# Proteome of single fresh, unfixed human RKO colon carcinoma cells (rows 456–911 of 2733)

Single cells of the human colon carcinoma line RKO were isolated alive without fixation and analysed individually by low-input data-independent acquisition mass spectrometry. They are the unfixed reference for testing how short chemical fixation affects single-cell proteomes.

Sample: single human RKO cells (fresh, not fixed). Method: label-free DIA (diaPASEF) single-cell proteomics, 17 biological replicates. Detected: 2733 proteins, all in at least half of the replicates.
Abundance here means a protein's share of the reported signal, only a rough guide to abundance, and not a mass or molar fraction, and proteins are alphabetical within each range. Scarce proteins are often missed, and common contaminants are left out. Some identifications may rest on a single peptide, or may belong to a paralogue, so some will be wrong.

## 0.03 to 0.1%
AARS1 Alanine--tRNA ligase, cytoplasmic [P49588]
ABRACL Costars family protein ABRACL [Q9P1F3]
AHNAK Neuroblast differentiation-associated protein AHNAK [Q09666]
ALPG Alkaline phosphatase, germ cell type [P10696]
AP2A2 AP-2 complex subunit alpha-2 [O94973]
ARHGDIA Rho GDP-dissociation inhibitor 1 [P52565]
ARPC5L Actin-related protein 2/3 complex subunit 5-like protein [Q9BPX5]
ASAP3 Arf-GAP with SH3 domain, ANK repeat and PH domain-containing protein 3 [Q8TDY4]
ATP5F1D ATP synthase F(1) complex subunit delta, mitochondrial [P30049]
ATP5MF ATP synthase F(0) complex subunit f, mitochondrial [P56134]
ATP5MG ATP synthase F(0) complex subunit g, mitochondrial [O75964]
ATP6V1A V-type proton ATPase catalytic subunit A [P38606]
BAG6 Large proline-rich protein BAG6 [P46379]
BANF1 Barrier-to-autointegration factor [O75531]
BCL10 B-cell lymphoma/leukemia 10 [O95999]
BLMH Bleomycin hydrolase [Q13867]
CAD Multifunctional protein CAD [P27708]
CALR Calreticulin [P27797]
CAND1 Cullin-associated NEDD8-dissociated protein 1 [Q86VP6]
CDK1 Cyclin-dependent kinase 1 [P06493]
CMPK1 UMP-CMP kinase [P30085]
COX4I1 Cytochrome c oxidase subunit 4 isoform 1, mitochondrial [P13073]
COX6C Cytochrome c oxidase subunit 6C [P09669]
CPNE3 Copine-3 [O75131]
CRABP2 Cellular retinoic acid-binding protein 2 [P29373]
CSDE1 Cold shock domain-containing protein E1 [O75534]
CSNK2A1 Casein kinase II subunit alpha [P68400]
CTBP2 C-terminal-binding protein 2 [P56545]
CTPS1 CTP synthase 1 [P17812]
CYCS Cytochrome c [P99999]
DDX42 ATP-dependent RNA helicase DDX42 [Q86XP3]
DDX46 Probable ATP-dependent RNA helicase DDX46 [Q7L014]
DHX15 ATP-dependent RNA helicase DHX15 [O43143]
DIS3 Exosome complex exonuclease RRP44 [Q9Y2L1]
DNAJC2 DnaJ homolog subfamily C member 2 [Q99543]
DNM1L Dynamin-1-like protein [O00429]
DNMT1 DNA (cytosine-5)-methyltransferase 1 [P26358]
DUT Deoxyuridine 5'-triphosphate nucleotidohydrolase, mitochondrial [P33316]
EEA1 Early endosome antigen 1 [Q15075]
EFHD2 EF-hand domain-containing protein D2 [Q96C19]
EHD1 EH domain-containing protein 1 [Q9H4M9]
EIF1 Eukaryotic translation initiation factor 1 [P41567]
EIF2S3 Eukaryotic translation initiation factor 2 subunit 3 [P41091]
EIF3D Eukaryotic translation initiation factor 3 subunit D [O15371]
EIF3F Eukaryotic translation initiation factor 3 subunit F [O00303]
EIF3G Eukaryotic translation initiation factor 3 subunit G [O75821]
EIF3L Eukaryotic translation initiation factor 3 subunit L [Q9Y262]
EIF4B Eukaryotic translation initiation factor 4B [P23588]
ELAC2 Zinc phosphodiesterase ELAC protein 2 [Q9BQ52]
ELOB Elongin-B [Q15370]
FARSA Phenylalanine--tRNA ligase alpha subunit [Q9Y285]
FASN Fatty acid synthase [P49327]
FKBP5 Peptidyl-prolyl cis-trans isomerase FKBP5 [Q13451]
FXR2 RNA-binding protein FXR2 [P51116]
GARS1 Glycine--tRNA ligase [P41250]
GLRX3 Glutaredoxin-3 [O76003]
GOLGA3 Golgin subfamily A member 3 [Q08378]
GPI Glucose-6-phosphate isomerase [P06744]
GRPEL1 GrpE protein homolog 1, mitochondrial [Q9HAV7]
GTPBP4 GTP-binding protein 4 [Q9BZE4]
H1-0 Histone H1.0 [P07305]
H2AC21 Histone H2A type 2-B [Q8IUE6]
HADHB Trifunctional enzyme subunit beta, mitochondrial [P55084]
HDAC1 Histone deacetylase 1 [Q13547]
HNRNPAB Heterogeneous nuclear ribonucleoprotein A/B [Q99729]
HNRNPH3 Heterogeneous nuclear ribonucleoprotein H3 [P31942]
HNRNPL Heterogeneous nuclear ribonucleoprotein L [P14866]
ILF2 Interleukin enhancer-binding factor 2 [Q12905]
IPO4 Importin-4 [Q8TEX9]
KARS1 Lysine--tRNA ligase [Q15046]
LMNA Prelamin-A/C [P02545]
LRPPRC Leucine-rich PPR motif-containing protein, mitochondrial [P42704]
MACROH2A1 Core histone macro-H2A.1 [O75367]
MAT2A S-adenosylmethionine synthase isoform type-2 [P31153]
MCTS1 Malignant T-cell-amplified sequence 1 [Q9ULC4]
MYL6B Myosin light chain 6B [P14649]
NAA10 N-alpha-acetyltransferase 10 [P41227]
NASP Nuclear autoantigenic sperm protein [P49321]
NAT10 RNA cytidine acetyltransferase [Q9H0A0]
NCBP2 Nuclear cap-binding protein subunit 2 [P52298]
NEK7 Serine/threonine-protein kinase Nek7 [Q8TDX7]
NIBAN2 Protein Niban 2 [Q96TA1]
NOP56 Nucleolar protein 56 [O00567]
NRAS GTPase NRas [P01111]
NSUN2 RNA cytosine C(5)-methyltransferase NSUN2 [Q08J23]
NTMT1 N-terminal Xaa-Pro-Lys N-methyltransferase 1 [Q9BV86]
NUP93 Nuclear pore complex protein Nup93 [Q8N1F7]
OR10Z1 Olfactory receptor 10Z1 [Q8NGY1]
PABPC4 Polyadenylate-binding protein 4 [Q13310]
PACSIN2 Protein kinase C and casein kinase substrate in neurons protein 2 [Q9UNF0]
PARP1 Poly [ADP-ribose] polymerase 1 [P09874]
PCMT1 Protein-L-isoaspartate(D-aspartate) O-methyltransferase [P22061]
PDAP1 28 kDa heat- and acid-stable phosphoprotein [Q13442]
PGD 6-phosphogluconate dehydrogenase, decarboxylating [P52209]
PLPBP Pyridoxal phosphate homeostasis protein [O94903]
PNP Purine nucleoside phosphorylase [P00491]
PPID Peptidyl-prolyl cis-trans isomerase D [Q08752]
PPIH Peptidyl-prolyl cis-trans isomerase H [O43447]
PPP2R1A Serine/threonine-protein phosphatase 2A 65 kDa regulatory subunit A alpha isoform [P30153]
PRKDC DNA-dependent protein kinase catalytic subunit [P78527]
PRMT1 Protein arginine N-methyltransferase 1 [Q99873]
PSAT1 Phosphoserine aminotransferase [Q9Y617]
PSMA1 Proteasome subunit alpha type-1 [P25786]
PSMB2 Proteasome subunit beta type-2 [P49721]
PSMB6 Proteasome subunit beta type-6 [P28072]
PSMC3 26S proteasome regulatory subunit 6A [P17980]
PSMC4 26S proteasome regulatory subunit 6B [P43686]
PSMC5 26S proteasome regulatory subunit 8 [P62195]
PSMC6 26S proteasome regulatory subunit 10B [P62333]
PSMD14 26S proteasome non-ATPase regulatory subunit 14 [O00487]
PSMD6 26S proteasome non-ATPase regulatory subunit 6 [Q15008]
PSMD8 26S proteasome non-ATPase regulatory subunit 8 [P48556]
PSMF1 Proteasome inhibitor PI31 subunit [Q92530]
PSPC1 Paraspeckle component 1 [Q8WXF1]
RAB11FIP4 Rab11 family-interacting protein 4 [Q86YS3]
RAB35 Ras-related protein Rab-35 [Q15286]
RAB5C Ras-related protein Rab-5C [P51148]
RAB8A Ras-related protein Rab-8A [P61006]
RALY RNA-binding protein Raly [Q9UKM9]
RBM12 RNA-binding protein 12 [Q9NTZ6]
RBM25 RNA-binding protein 25 [P49756]
RBM4 RNA-binding protein 4 [Q9BWF3]
RCC2 Protein RCC2 [Q9P258]
RFC4 Replication factor C subunit 4 [P35249]
RPL36A Large ribosomal subunit protein eL42 [P83881]
RPL36AL Ribosomal protein eL42-like [Q969Q0]
RPLP1 Large ribosomal subunit protein P1 [P05386]
RPS15 Small ribosomal subunit protein uS19 [P62841]
RRM1 Ribonucleoside-diphosphate reductase large subunit [P23921]
RRP9 U3 small nucleolar RNA-interacting protein 2 [O43818]
RSL1D1 Ribosomal L1 domain-containing protein 1 [O76021]
S100A11 Protein S100-A11 [P31949]
S100A13 Protein S100-A13 [Q99584]
S100A9 Protein S100-A9 [P06702]
SAP18 Histone deacetylase complex subunit SAP18 [O00422]
SDCCAG8 Serologically defined colon cancer antigen 8 [Q86SQ7]
SEC13 Protein SEC13 homolog [P55735]
SERBP1 SERPINE1 mRNA-binding protein 1 [Q8NC51]
SERPINA12 Serpin A12 [Q8IW75]
SF3B3 Splicing factor 3B subunit 3 [Q15393]
SH3GL1 Endophilin-A2 [Q99961]
SLC25A3 Solute carrier family 25 member 3 [Q00325]
SMC6 Structural maintenance of chromosomes protein 6 [Q96SB8]
SORD Sorbitol dehydrogenase [Q00796]
SRI Sorcin [P30626]
SSR1 Translocon-associated protein subunit alpha [P43307]
STAU1 Double-stranded RNA-binding protein Staufen homolog 1 [O95793]
STMN1 Stathmin [P16949]
SURF4 Surfeit locus protein 4 [O15260]
SYNGR2 Synaptogyrin-2 [O43760]
TBCA Tubulin-specific chaperone A [O75347]
TGFB1 Transforming growth factor beta-1 proprotein [P01137]
TMX1 Thioredoxin-related transmembrane protein 1 [Q9H3N1]
TOP1 DNA topoisomerase 1 [P11387]
TPD52L2 Tumor protein D54 [O43399]
TPM4 Tropomyosin alpha-4 chain [P67936]
TPR Nucleoprotein TPR [P12270]
TRAP1 Heat shock protein 75 kDa, mitochondrial [Q12931]
TRAPPC3 Trafficking protein particle complex subunit 3 [O43617]
TRIM28 Transcription intermediary factor 1-beta [Q13263]
TRIM72 Tripartite motif-containing protein 72 [Q6ZMU5]
TRMT112 Multifunctional methyltransferase subunit TRM112-like protein [Q9UI30]
TSR1 Pre-rRNA-processing protein TSR1 homolog [Q2NL82]
TXLNA Alpha-taxilin [P40222]
TXNDC17 Thioredoxin domain-containing protein 17 [Q9BRA2]
U2SURP U2 snRNP-associated SURP motif-containing protein [O15042]
UAP1L1 UDP-N-acetylhexosamine pyrophosphorylase-like protein 1 [Q3KQV9]
UBE2L3 Ubiquitin-conjugating enzyme E2 L3 [P68036]
UBE2M NEDD8-conjugating enzyme Ubc12 [P61081]
UBL5 Ubiquitin-like protein 5 [Q9BZL1]
UBLCP1 Ubiquitin-like domain-containing CTD phosphatase 1 [Q8WVY7]
VPS4A Vacuolar protein sorting-associated protein 4A [Q9UN37]
WDR1 WD repeat-containing protein 1 [O75083]
ZYX Zyxin [Q15942]

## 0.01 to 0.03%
ACIN1 Apoptotic chromatin condensation inducer in the nucleus [Q9UKV3]
ACLY ATP-citrate synthase [P53396]
ACOT7 Cytosolic acyl coenzyme A thioester hydrolase [O00154]
ADAR Double-stranded RNA-specific adenosine deaminase [P55265]
ALDH18A1 Delta-1-pyrroline-5-carboxylate synthase [P54886]
ALDH2 Aldehyde dehydrogenase, mitochondrial [P05091]
ALYREF THO complex subunit 4 [Q86V81]
ANP32B Acidic leucine-rich nuclear phosphoprotein 32 family member B [Q92688]
ANXA7 Annexin A7 [P20073]
AP2S1 AP-2 complex subunit sigma [P53680]
APMAP Adipocyte plasma membrane-associated protein [Q9HDC9]
APRT Adenine phosphoribosyltransferase [P07741]
ARCN1 Coatomer subunit delta [P48444]
ARL8B ADP-ribosylation factor-like protein 8B [Q9NVJ2]
ARPC1B Actin-related protein 2/3 complex subunit 1B [O15143]
ARPC5 Actin-related protein 2/3 complex subunit 5 [O15511]
ASF1B Histone chaperone ASF1B [Q9NVP2]
ASNS Asparagine synthetase [glutamine-hydrolyzing] [P08243]
ATAD3A ATPase family AAA domain-containing protein 3A [Q9NVI7]
ATIC Bifunctional purine biosynthesis protein ATIC [P31939]
ATP1A1 Sodium/potassium-transporting ATPase subunit alpha-1 [P05023]
ATP2A2 Sarcoplasmic/endoplasmic reticulum calcium ATPase 2 [P16615]
ATP5F1C ATP synthase F(1) complex subunit gamma, mitochondrial [P36542]
ATP5ME ATP synthase F(0) complex subunit e, mitochondrial [P56385]
ATP5PO ATP synthase peripheral stalk subunit OSCP, mitochondrial [P48047]
ATP6V1B1 V-type proton ATPase subunit B, kidney isoform [P15313]
ATP6V1C1 V-type proton ATPase subunit C 1 [P21283]
ATXN2L Ataxin-2-like protein [Q8WWM7]
BAG2 BAG family molecular chaperone regulator 2 [O95816]
BTF3L4 Transcription factor BTF3 homolog 4 [Q96K17]
CALU Calumenin [O43852]
CAPN2 Calpain-2 catalytic subunit [P17655]
CAPNS1 Calpain small subunit 1 [P04632]
CAPZA2 F-actin-capping protein subunit alpha-2 [P47755]
CAPZB F-actin-capping protein subunit beta [P47756]
CARS1 Cysteine--tRNA ligase, cytoplasmic [P49589]
CBFB Core-binding factor subunit beta [Q13951]
CCDC124 Coiled-coil domain-containing protein 124 [Q96CT7]
CCDC171 Coiled-coil domain-containing protein 171 [Q6TFL3]
CCDC6 Coiled-coil domain-containing protein 6 [Q16204]
CDC20 Cell division cycle protein 20 homolog [Q12834]
CDC42 Cell division control protein 42 homolog [P60953]
CDK2 Cyclin-dependent kinase 2 [P24941]
CHMP1B Charged multivesicular body protein 1b [Q7LBR1]
CIRBP Cold-inducible RNA-binding protein [Q14011]
CKAP5 Cytoskeleton-associated protein 5 [Q14008]
CLTA Clathrin light chain A [P09496]
CLTC Clathrin heavy chain 1 [Q00610]
CNDP2 Cytosolic non-specific dipeptidase [Q96KP4]
CNN2 Calponin-2 [Q99439]
CNTD1 Cyclin N-terminal domain-containing protein 1 [Q8N815]
COPE Coatomer subunit epsilon [O14579]
COX5A Cytochrome c oxidase subunit 5A, mitochondrial [P20674]
CPSF6 Cleavage and polyadenylation specificity factor subunit 6 [Q16630]
CS Citrate synthase, mitochondrial [O75390]
CSE1L Exportin-2 [P55060]
CSK Tyrosine-protein kinase CSK [P41240]
CSNK1A1 Casein kinase I isoform alpha [P48729]
CSNK2B Casein kinase II subunit beta [P67870]
CSTB Cystatin-B [P04080]
CTTN Src substrate cortactin [Q14247]
CUL1 Cullin-1 [Q13616]
DAD1 Dolichyl-diphosphooligosaccharide--protein glycosyltransferase subunit DAD1 [P61803]
DBN1 Drebrin [Q16643]
DCTN2 Dynactin subunit 2 [Q13561]
DDAH1 N(G),N(G)-dimethylarginine dimethylaminohydrolase 1 [O94760]
DDOST Dolichyl-diphosphooligosaccharide--protein glycosyltransferase 48 kDa subunit [P39656]
DDX18 ATP-dependent RNA helicase DDX18 [Q9NVP1]
DDX23 Probable ATP-dependent RNA helicase DDX23 [Q9BUQ8]
DECR1 2,4-dienoyl-CoA reductase [(3E)-enoyl-CoA-producing], mitochondrial [Q16698]
DEDD Death effector domain-containing protein [O75618]
DENR Density-regulated protein [O43583]
DHX38 Pre-mRNA-splicing factor ATP-dependent RNA helicase PRP16 [Q92620]
DLST Dihydrolipoyllysine-residue succinyltransferase component of 2-oxoglutarate dehydrogenase complex, mitochondrial [P36957]
DNAJB4 DnaJ homolog subfamily B member 4 [Q9UDY4]
DR1 Protein Dr1 [Q01658]
DRG1 Developmentally-regulated GTP-binding protein 1 [Q9Y295]
DTYMK Thymidylate kinase [P23919]
DYNLRB1 Dynein light chain roadblock-type 1 [Q9NP97]
EDC4 Enhancer of mRNA-decapping protein 4 [Q6P2E9]
EHD3 EH domain-containing protein 3 [Q9NZN3]
EHD4 EH domain-containing protein 4 [Q9H223]
EIF3I Eukaryotic translation initiation factor 3 subunit I [Q13347]
EIF3J Eukaryotic translation initiation factor 3 subunit J [O75822]
EIF3K Eukaryotic translation initiation factor 3 subunit K [Q9UBQ5]
EIF4E Eukaryotic translation initiation factor 4E [P06730]
EIF4G1 Eukaryotic translation initiation factor 4 gamma 1 [Q04637]
EIF4H Eukaryotic translation initiation factor 4H [Q15056]
EIF5B Eukaryotic translation initiation factor 5B [O60841]
ELAVL1 ELAV-like protein 1 [Q15717]
EP400 E1A-binding protein p400 [Q96L91]
EPRS1 Bifunctional glutamate/proline--tRNA ligase [P07814]
ERP44 Endoplasmic reticulum resident protein 44 [Q9BS26]
ETFB Electron transfer flavoprotein subunit beta [P38117]
EXOSC2 Exosome complex component RRP4 [Q13868]
FHL2 Four and a half LIM domains protein 2 [Q14192]
FKBP11 Peptidyl-prolyl cis-trans isomerase FKBP11 [Q9NYL4]
FTSJ3 pre-rRNA 2'-O-ribose RNA methyltransferase FTSJ3 [Q8IY81]
G3BP1 Ras GTPase-activating protein-binding protein 1 [Q13283]
GAR1 H/ACA ribonucleoprotein complex subunit 1 [Q9NY12]
GART Trifunctional purine biosynthetic protein adenosine-3 [P22102]
GCN1 Stalled ribosome sensor GCN1 [Q92616]
GEMIN5 Gem-associated protein 5 [Q8TEQ6]
GFPT1 Glutamine--fructose-6-phosphate aminotransferase [isomerizing] 1 [Q06210]
GFUS GDP-L-fucose synthase [Q13630]
GLO1 Lactoylglutathione lyase [Q04760]
GLRX Glutaredoxin-1 [P35754]
GLS Glutaminase kidney isoform, mitochondrial [O94925]
GMPS GMP synthase [glutamine-hydrolyzing] [P49915]
GNL1 Guanine nucleotide-binding protein-like 1 [P36915]
GNPDA1 Glucosamine-6-phosphate deaminase 1 [P46926]
GRB2 Growth factor receptor-bound protein 2 [P62993]
GRSF1 G-rich sequence factor 1 [Q12849]
GSTP1 Glutathione S-transferase P [P09211]
GTF2F2 General transcription factor IIF subunit 2 [P13984]
GTF2I General transcription factor II-I [P78347]
H3-7 Histone H3-7 [Q5TEC6]
HADHA Trifunctional enzyme subunit alpha, mitochondrial [P40939]
HM13 Signal peptide peptidase [Q8TCT9]
HSD17B10 3-hydroxyacyl-CoA dehydrogenase type-2 [Q99714]
HSPA1L Heat shock 70 kDa protein 1-like [P34931]
HSPA4 Heat shock 70 kDa protein 4 [P34932]
HTATSF1 17S U2 SnRNP complex component HTATSF1 [O43719]
IDH2 Isocitrate dehydrogenase [NADP], mitochondrial [P48735]
IGF2BP2 Insulin-like growth factor 2 mRNA-binding protein 2 [Q9Y6M1]
IST1 IST1 homolog [P53990]
ITGB1 Integrin beta-1 [P05556]
JPT1 Jupiter microtubule associated homolog 1 [Q9UK76]
KLC2 Kinesin light chain 2 [Q9H0B6]
KPNA2 Importin subunit alpha-1 [P52292]
KPNB1 Importin subunit beta-1 [Q14974]
LAMP1 Lysosome-associated membrane glycoprotein 1 [P11279]
LAP3 Cytosol aminopeptidase [P28838]
LASP1 LIM and SH3 domain protein 1 [Q14847]
LBR Delta(14)-sterol reductase LBR [Q14739]
LSM4 U6 snRNA-associated Sm-like protein LSm4 [Q9Y4Z0]
LTA4H Leukotriene A-4 hydrolase [P09960]
LUC7L2 Putative RNA-binding protein Luc7-like 2 [Q9Y383]
LYAR Cell growth-regulating nucleolar protein [Q9NX58]
LYPLA2 Acyl-protein thioesterase 2 [O95372]
MAGOH Protein mago nashi homolog [P61326]
MAP2K1 Dual specificity mitogen-activated protein kinase kinase 1 [Q02750]
MAPK3 Mitogen-activated protein kinase 3 [P27361]
MAPK9 Mitogen-activated protein kinase 9 [P45984]
MARS1 Methionine--tRNA ligase, cytoplasmic [P56192]
MATR3 Matrin-3 [P43243]
MCM2 DNA replication licensing factor MCM2 [P49736]
MRPL43 Large ribosomal subunit protein mL43 [Q8N983]
MRPS2 Small ribosomal subunit protein uS2m [Q9Y399]
MRPS23 Small ribosomal subunit protein mS23 [Q9Y3D9]
MTA2 Metastasis-associated protein MTA2 [O94776]
MTHFD2 Bifunctional methylenetetrahydrofolate dehydrogenase/cyclohydrolase, mitochondrial [P13995]
MTREX Exosome RNA helicase MTR4 [P42285]
MYL6 Myosin light polypeptide 6 [P60660]
NAMPT Nicotinamide phosphoribosyltransferase [P43490]
NAP1L1 Nucleosome assembly protein 1-like 1 [P55209]
NCKAP1 Nck-associated protein 1 [Q9Y2A7]
NHP2 H/ACA ribonucleoprotein complex subunit 2 [Q9NX24]
NOB1 RNA-binding protein NOB1 [Q9ULX3]
NOP2 28S rRNA (cytosine(4447)-C(5))-methyltransferase [P46087]
NUDT21 Cleavage and polyadenylation specificity factor subunit 5 [O43809]
NUTF2 Nuclear transport factor 2 [P61970]
OAT Ornithine aminotransferase, mitochondrial [P04181]
P4HB Protein disulfide-isomerase [P07237]
PABPN1 Polyadenylate-binding protein 2 [Q86U42]
PAFAH1B1 Platelet-activating factor acetylhydrolase IB subunit beta [P43034]
PAFAH1B3 Platelet-activating factor acetylhydrolase IB subunit alpha1 [Q15102]
PCBD1 Pterin-4-alpha-carbinolamine dehydratase [P61457]
PCNP PEST proteolytic signal-containing nuclear protein [Q8WW12]
PDHA1 Pyruvate dehydrogenase E1 component subunit alpha, somatic form, mitochondrial [P08559]
PDIA4 Protein disulfide-isomerase A4 [P13667]
PDIA6 Protein disulfide-isomerase A6 [Q15084]
PES1 Pescadillo homolog [O00541]
PFDN1 Prefoldin subunit 1 [O60925]
PFDN2 Prefoldin subunit 2 [Q9UHV9]
PFKM ATP-dependent 6-phosphofructokinase, muscle type [P08237]
PGAM5 Serine/threonine-protein phosphatase PGAM5, mitochondrial [Q96HS1]
PGRMC1 Membrane-associated progesterone receptor component 1 [O00264]
PIK3C3 Phosphatidylinositol 3-kinase catalytic subunit type 3 [Q8NEB9]
PKLR Pyruvate kinase PKLR [P30613]
PKP1 Plakophilin-1 [Q13835]
PLEC Plectin [Q15149]
PNN Pinin [Q9H307]
POLR1D DNA-directed RNA polymerases I and III subunit RPAC2 [P0DPB6]
PPA2 Inorganic pyrophosphatase 2, mitochondrial [Q9H2U2]
PPAT Amidophosphoribosyltransferase [Q06203]
PPIF Peptidyl-prolyl cis-trans isomerase F, mitochondrial [P30405]
PPP2R2A Serine/threonine-protein phosphatase 2A 55 kDa regulatory subunit B alpha isoform [P63151]
PPP2R5C Serine/threonine-protein phosphatase 2A 56 kDa regulatory subunit gamma isoform [Q13362]
PRDX3 Thioredoxin-dependent peroxide reductase, mitochondrial [P30048]
PRMT5 Protein arginine N-methyltransferase 5 [O14744]
PRPF19 Pre-mRNA-processing factor 19 [Q9UMS4]
PRPF31 U4/U6 small nuclear ribonucleoprotein Prp31 [Q8WWY3]
PRPF40A Pre-mRNA-processing factor 40 homolog A [O75400]
PSIP1 PC4 and SFRS1-interacting protein [O75475]
PSMA5 Proteasome subunit alpha type-5 [P28066]
PSMB4 Proteasome subunit beta type-4 [P28070]
PSMB7 Proteasome subunit beta type-7 [Q99436]
PSMD12 26S proteasome non-ATPase regulatory subunit 12 [O00232]
PSMD4 26S proteasome non-ATPase regulatory subunit 4 [P55036]
PSMD5 26S proteasome non-ATPase regulatory subunit 5 [Q16401]
PSMD9 26S proteasome non-ATPase regulatory subunit 9 [O00233]
PSMG2 Proteasome assembly chaperone 2 [Q969U7]
QARS1 Glutamine--tRNA ligase [P47897]
RAB10 Ras-related protein Rab-10 [P61026]
RAB18 Ras-related protein Rab-18 [Q9NP72]
RALB Ras-related protein Ral-B [P11234]
RBBP4 Histone-binding protein RBBP4 [Q09028]
RBX1 E3 ubiquitin-protein ligase RBX1 [P62877]
RECQL ATP-dependent DNA helicase Q1 [P46063]
RFC5 Replication factor C subunit 5 [P40937]
RHEB GTP-binding protein Rheb [Q15382]
RHOA Transforming protein RhoA [P61586]
RNH1 Ribonuclease inhibitor [P13489]
RPN1 Dolichyl-diphosphooligosaccharide--protein glycosyltransferase subunit 1 [P04843]
RPS21 Small ribosomal subunit protein eS21 [P63220]
RPS27L Ribosomal protein eS27-like [Q71UM5]
RRP1B Ribosomal RNA processing protein 1 homolog B [Q14684]
RRS1 Ribosome biogenesis regulatory protein homolog [Q15050]
RTCB RNA-splicing ligase RtcB homolog [Q9Y3I0]
S100A14 Protein S100-A14 [Q9HCY8]
S100A8 Protein S100-A8 [P05109]
SAR1A Small COPII coat GTPase SAR1A [Q9NR31]
SARNP SAP domain-containing ribonucleoprotein [P82979]
SART3 Spliceosome associated factor 3, U4/U6 recycling protein [Q15020]
SEC11A Signal peptidase complex catalytic subunit SEC11A [P67812]
SEC61B Protein transport protein Sec61 subunit beta [P60468]
SEPTIN2 Septin-2 [Q15019]
SEPTIN7 Septin-7 [Q16181]
SERPINH1 Serpin H1 [P50454]
SF3A1 Splicing factor 3A subunit 1 [Q15459]
SF3B1 Splicing factor 3B subunit 1 [O75533]
SFN 14-3-3 protein sigma [P31947]
SLC1A5 Neutral amino acid transporter B(0) [Q15758]
SLC3A2 Amino acid transporter heavy chain SLC3A2 [P08195]
SLIRP SRA stem-loop-interacting RNA-binding protein, mitochondrial [Q9GZT3]
SMC1A Structural maintenance of chromosomes protein 1A [Q14683]
SNRPA1 U2 small nuclear ribonucleoprotein A' [P09661]
SNU13 NHP2-like protein 1 [P55769]
SNW1 SNW domain-containing protein 1 [Q13573]
SNX3 Sorting nexin-3 [O60493]
SNX6 Sorting nexin-6 [Q9UNH7]
SPTBN1 Spectrin beta chain, non-erythrocytic 1 [Q01082]
SRFBP1 Serum response factor-binding protein 1 [Q8NEF9]
SRP68 Signal recognition particle subunit SRP68 [Q9UHB9]
SRRT Serrate RNA effector molecule homolog [Q9BXP5]
SSBP1 Single-stranded DNA-binding protein, mitochondrial [Q04837]
STK26 Serine/threonine-protein kinase 26 [Q9P289]
STOML2 Stomatin-like protein 2, mitochondrial [Q9UJZ1]
STT3A Dolichyl-diphosphooligosaccharide--protein glycosyltransferase subunit STT3A [P46977]
STUB1 E3 ubiquitin-protein ligase CHIP [Q9UNE7]
SYPL1 Synaptophysin-like protein 1 [Q16563]
TAX1BP3 Tax1-binding protein 3 [O14907]
TCOF1 Treacle protein [Q13428]
TFG Protein TFG [Q92734]
TFRC Transferrin receptor protein 1 [P02786]
THRAP3 Thyroid hormone receptor-associated protein 3 [Q9Y2W1]
TIA1 Cytotoxic granule associated RNA binding protein TIA1 [P31483]
TMSB10 Thymosin beta-10 [P63313]
TRA2A Transformer-2 protein homolog alpha [Q13595]
TTC4 Tetratricopeptide repeat protein 4 [O95801]
TUBAL3 Tubulin alpha chain-like 3 [A6NHL2]
TUBB3 Tubulin beta-3 chain [Q13509]
TUBG1 Tubulin gamma-1 chain [P23258]
TXLNG Gamma-taxilin [Q9NUQ3]
TXNDC5 Thioredoxin domain-containing protein 5 [Q8NBS9]
TXNL1 Thioredoxin-like protein 1 [O43396]
U2AF1 Splicing factor U2AF 35 kDa subunit [Q01081]
UBA1 Ubiquitin-like modifier-activating enzyme 1 [P22314]
UBE2K Ubiquitin-conjugating enzyme E2 K [P61086]
UBE2V2 Ubiquitin-conjugating enzyme E2 variant 2 [Q15819]
UBR5 E3 ubiquitin-protein ligase UBR5 [O95071]
UBXN1 UBX domain-containing protein 1 [Q04323]
UGDH UDP-glucose 6-dehydrogenase [O60701]
UMPS Uridine 5'-monophosphate synthase [P11172]
UQCRFS1 Cytochrome b-c1 complex subunit Rieske, mitochondrial [P47985]
USP14 Ubiquitin carboxyl-terminal hydrolase 14 [P54578]
VDAC2 Non-selective voltage-gated ion channel VDAC2 [P45880]
VTA1 Vacuolar protein sorting-associated protein VTA1 homolog [Q9NP79]
YTHDF3 YTH domain-containing family protein 3 [Q7Z739]
ZNF207 BUB3-interacting and GLEBS motif-containing protein ZNF207 [O43670]
ZRANB2 Zinc finger Ran-binding domain-containing protein 2 [O95218]